Danio rerio otud6b – Deubiquitinase OTUD6B

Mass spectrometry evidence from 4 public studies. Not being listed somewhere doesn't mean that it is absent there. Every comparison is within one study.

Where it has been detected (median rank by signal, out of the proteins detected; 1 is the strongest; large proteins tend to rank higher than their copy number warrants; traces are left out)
larval trunk: #2800 of 5700 (1 study)
embryo: #3200 of 5700 (2 studies, 1900 to 4500)
ventricle: #3300 of 5000 (1 study)